Title: Rad21 Double-strand-break repair protein rad21 homolog, Mus musculus [Q61550] (entries 1 to 156 of 313)

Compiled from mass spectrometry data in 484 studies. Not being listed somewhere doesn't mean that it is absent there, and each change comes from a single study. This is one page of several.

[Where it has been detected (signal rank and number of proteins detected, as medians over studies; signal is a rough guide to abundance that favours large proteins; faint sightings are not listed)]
  orthotopic ovarian tumor — rank 190 of 930 (1 study)
  γδT17 cells — rank 520 of 6100 (1 study)
  spleen B cells — rank 570 of 5900 (2 studies, 550 to 600)
  activated CD4+ T cells — rank 510 of 4600 (2 studies)
  embryo head — rank 740 of 7400 (1 study)
  hepatoma cells — rank 880 of 8600 (1 study)
  bone marrow pro/pre-B cells — rank 650 of 4200 (1 study)
  somites — rank 960 of 7500 (1 study)
  anterior presomitic mesoderm — rank 1000 of 7500 (1 study)
  B cells — rank 900 of 6000 (3 studies, 680 to 980)
  Th2 cells — rank 1000 of 7200 (2 studies, 630 to 1400)
  blood basophils — rank 750 of 3700 (1 study)
  posterior presomitic mesoderm — rank 1100 of 7400 (1 study)
  MH22a cells — rank 990 of 6300 (1 study)
  activated B cells — rank 1100 of 7800 (2 studies)
  mast cells — rank 1000 of 6600 (1 study)
  bone marrow inflammatory monocytes — rank 1000 of 6700 (1 study)
  glomerular endothelial cells — rank 810 of 4000 (1 study)
  peritoneal mast cells — rank 900 of 4700 (1 study)
  ML-1 cells — rank 1100 of 7000 (1 study)
  colon epithelium (Mus musculus with Citrobacter rodentium) — rank 1000 of 6300 (1 study)
  T cells — rank 1100 of 6100 (3 studies, 590 to 1200)
  activated splenocytes — rank 970 of 5000 (1 study)
  preMegE bone marrow progenitors — rank 900 of 4200 (1 study)
  spermatogonia — rank 1100 of 5900 (2 studies)
  E0771 cells — rank 1100 of 6000 (1 study)
  naive CD4+ T cells — rank 830 of 3500 (4 studies, 440 to 1200)
  hematopoietic stem cells — rank 1000 of 5100 (2 studies, 710 to 1300)
  MutuDC cells — rank 1200 of 6400 (1 study)
  blood progenitor cells — rank 1300 of 8300 (1 study)
  CD4+ T cells — rank 1200 of 6600 (8 studies, middle half 1000 to 1500)
  mesangial cells — rank 870 of 3500 (1 study)
  glomeruli — rank 1500 of 9700 (1 study)
  cytotoxic T cells — rank 1200 of 6600 (5 studies, 1100 to 1400)
  spleen T cells — rank 870 of 3300 (1 study)
  bone marrow monocytes — rank 980 of 4100 (1 study)
  bone marrow neutrophils — rank 980 of 4000 (3 studies, 960 to 1300)
  preCFU-E bone marrow progenitors — rank 1000 of 4400 (1 study)
  retinal progenitor cells — rank 1100 of 4700 (1 study)
  J774A.1 cells — rank 1200 of 5900 (1 study)
  thymus — rank 1400 of 7900 (2 studies, 1400 to 1500)
  liver endothelial cells — rank 1000 of 4100 (1 study)
  naive CD8+ T cells — rank 1100 of 4700 (2 studies, 960 to 1300)
  AML cells — rank 1200 of 5600 (1 study)
  T-cell blasts — rank 1100 of 4100 (1 study)
  ovary — rank 1400 of 6900 (2 studies, 1200 to 1600)
  natural killer cells — rank 1200 of 4600 (2 studies, 1100 to 1200)
  MEF cells — rank 1200 of 5100 (1 study)
  pluripotent stem cells — rank 1400 of 7000 (1 study)
  pancreatic cancer organoids — rank 1200 of 5100 (1 study)
  muscle satellite cells — rank 900 of 2700 (1 study)
  muscle stem cells — rank 1300 of 5900 (2 studies, 1200 to 1500)
  CD8+ T cells — rank 1400 of 6500 (15 studies, middle half 1200 to 1500)
  MIN6 cells — rank 1300 of 5600 (2 studies, 1300 to 1400)
  IMG microglial cells — rank 1600 of 7700 (2 studies, 1400 to 1700)
  Ba/F3 cells — rank 1300 of 4900 (3 studies, 1100 to 1800)
  lineage-negative bone marrow cells — rank 1100 of 4000 (1 study)
  pre-B cells — rank 1000 of 3000 (2 studies, 950 to 1100)
  neural retina — rank 1500 of 6200 (2 studies, 1300 to 1600)
  mIMCD-3 cells — rank 1300 of 5100 (2 studies, 1200 to 1400)
  B16-F10 cells — rank 1600 of 7400 (1 study)
  intestinal epithelial cells — rank 1600 of 7300 (1 study)
  cardiac outflow tract — rank 1500 of 6200 (1 study)
  peritoneal exudate cells — rank 1300 of 4700 (1 study)
  kidney medullary cells — rank 1200 of 4200 (1 study)
  lung adenocarcinoma cells — rank 1400 of 5500 (1 study)
  GT1-7 cells — rank 1200 of 4200 (1 study)
  cortical GFP-negative cells — rank 1200 of 3900 (2 studies, 1200 to 1300)
  forebrain excitatory neurons — rank 1300 of 4700 (1 study)
  retina — rank 1200 of 3800 (14 studies, middle half 1000 to 1600)
  BMA3.1A7 cells — rank 1500 of 5500 (1 study)
  spinal cord macrophages — rank 1800 of 8400 (1 study)
  splenic CD4+ T cells — rank 810 of 1700 (1 study)
  intestine — rank 1800 of 7600 (3 studies, 1700 to 2300)
  spleen — rank 1700 of 6600 (11 studies, middle half 1200 to 2100)
  neocortex — rank 1500 of 5100 (1 study)
  microglia — rank 1600 of 6000 (9 studies, middle half 1300 to 1700)
  embryonic stem cells — rank 1500 of 5000 (25 studies, middle half 1300 to 1900)
  activated T cells — rank 990 of 2300 (1 study)
  Hepa 1-6 cells — rank 1800 of 7800 (1 study)
  lymph node T cells — rank 1700 of 7000 (1 study)
  head — rank 1600 of 5800 (1 study)
  macrophages — rank 1500 of 5500 (2 studies, 1300 to 1800)
  neural progenitor cells — rank 1300 of 4000 (2 studies, 550 to 2100)
  iKras PDAC cells — rank 1500 of 5100 (1 study)
  paw skin — rank 1800 of 6900 (2 studies, 1300 to 2200)
  fibroblasts — rank 1700 of 6400 (2 studies, 1500 to 1900)
  inhibitory forebrain neurons — rank 1300 of 3800 (1 study)
  peritoneal macrophages — rank 1800 of 6800 (1 study)
  astrocytes — rank 1800 of 6800 (2 studies, 1300 to 2400)
  liver sinusoidal endothelial cells — rank 1800 of 6500 (1 study)
  hematopoietic progenitor cells — rank 1800 of 6600 (1 study)
  gastric epithelial cells — rank 1500 of 4400 (1 study)
  marginal zone B cells — rank 1600 of 4900 (1 study)
  cortical thymic epithelial cells — rank 1200 of 2900 (1 study)
  splenic marginal zone B cells — rank 1600 of 4900 (1 study)
  leukemia stem cells — rank 1700 of 6100 (2 studies, 1300 to 2100)
  forebrain — rank 2000 of 7600 (1 study)
  gastruloids — rank 1600 of 5000 (1 study)
  Hoxb8-FL cells — rank 1200 of 2600 (1 study)
  embryonic fibroblasts — rank 1800 of 5900 (22 studies, middle half 1400 to 1900)
  nucleus pulposus — rank 1500 of 4300 (1 study)
  spermatocytes — rank 2000 of 7000 (1 study)
  stomach — rank 2100 of 7700 (3 studies, 2000 to 3800)
  Pfa1 cells — rank 1500 of 4100 (1 study)
  kidney glomerulus — rank 2300 of 8800 (1 study)
  cortical neurons (Mus musculus with West Nile virus) — rank 1700 of 4800 (1 study)
  colon (Mus musculus with Citrobacter rodentium) — rank 1700 of 4700 (1 study)
  RAW264.7 cells — rank 1700 of 4900 (5 studies, 1100 to 2000)
  Th17 cells — rank 1700 of 4600 (2 studies, 1600 to 1700)
  splenic red pulp macrophages — rank 2000 of 6400 (1 study)
  podocytes — rank 1800 of 5500 (2 studies, 1200 to 2500)
  Pfa1 embryonic fibroblasts — rank 1100 of 1900 (1 study)
  immortalized macrophages — rank 1700 of 4900 (1 study)
  NIH-3T3 cells — rank 1800 of 5300 (6 studies, 1300 to 2000)
  LLC cells — rank 1900 of 5500 (1 study)
  small intestine epithelium — rank 1700 of 4200 (2 studies, 1500 to 1900)
  bone marrow — rank 1700 of 4400 (4 studies, 1300 to 2100)
  intestinal crypts — rank 1600 of 3800 (2 studies, 660 to 2500)
  KP-1 cells — rank 1600 of 3600 (1 study)
  Neuro-2a cells — rank 2200 of 6900 (3 studies, 1000 to 2400)
  lung — rank 2000 of 6000 (16 studies, middle half 1800 to 2400)
  alveolar type 2 cells — rank 1600 of 3700 (1 study)
  fetal liver HSPCs — rank 1600 of 3800 (1 study)
  cerebellum — rank 2100 of 6300 (6 studies, 1200 to 3700)
  small cell lung cancer cells — rank 2000 of 5700 (1 study)
  lung neutrophils — rank 1700 of 4000 (2 studies, 1100 to 2300)
  cortical neurons — rank 2100 of 6000 (5 studies, 680 to 3400)
  spinal cord neural stem cells — rank 2000 of 5400 (1 study)
  femur — rank 2200 of 6200 (1 study)
  ileum — rank 2100 of 6100 (1 study)
  N9 microglia — rank 2200 of 6300 (1 study)
  cultured microglia — rank 2300 of 7000 (1 study)
  neural stem cells — rank 1800 of 4000 (3 studies, 1100 to 1900)
  LM3 cells — rank 2100 of 5800 (1 study)
  preosteoclasts — rank 2100 of 5600 (1 study)
  pelvis — rank 2200 of 6100 (1 study)
  BV-2 cells — rank 2200 of 6200 (3 studies, 1400 to 2500)
  mammary tumor cells — rank 1500 of 2700 (1 study)
  colon epithelial cells — rank 2000 of 4700 (5 studies, 1200 to 2500)
  immortalized bone marrow-derived macrophages — rank 1900 of 4400 (5 studies, 1800 to 2300)
  Hoxb8-derived macrophages — rank 2100 of 5100 (2 studies, 2000 to 2200)
  EpH4 cells — rank 1200 of 1800 (1 study)
  bone marrow-derived macrophages — rank 2200 of 5600 (10 studies, middle half 1700 to 2400)
  intestinal organoids — rank 2000 of 4600 (3 studies, 1500 to 2900)
  brain endothelial cells — rank 1900 of 4300 (5 studies, 1800 to 2300)
  embryonic cerebral cortex — rank 2300 of 6200 (2 studies, 1900 to 2700)
  forearm bone — rank 2300 of 6400 (1 study)
  synovial fluid cells — rank 1700 of 3100 (1 study)
  C2C12 cells — rank 2300 of 6100 (2 studies, 1800 to 2800)
  NSC-34 cells — rank 2400 of 6300 (1 study)
  diaphragm — rank 2300 of 6100 (1 study)
  embryo — rank 2200 of 5400 (2 studies, 1800 to 2600)
  olfactory bulb — rank 2200 of 5200 (2 studies, 1900 to 2500)
  monocytic MDSCs — rank 1300 of 1900 (1 study)
  CLU177 cells — rank 1900 of 4100 (1 study)